**rps11, 40S ribosomal protein S11, Xenopus tropicalis**

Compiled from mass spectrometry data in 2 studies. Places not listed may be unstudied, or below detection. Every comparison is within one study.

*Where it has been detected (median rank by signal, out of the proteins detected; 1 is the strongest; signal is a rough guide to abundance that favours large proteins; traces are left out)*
• toe tip with claw; no. 400 of 2100 (1 study)
• toe tip; no. 540 of 2300 (1 study)
• back skin; no. 610 of 2100 (1 study)
• embryo; no. 890 of 1900 (1 study)

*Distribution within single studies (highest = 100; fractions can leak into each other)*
• toe tip with claw 100, toe tip 50, back skin 45

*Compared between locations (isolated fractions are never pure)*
• clawed inner toe tips vs back skin — Xenopus tropicalis — 2.2-fold higher (n=3)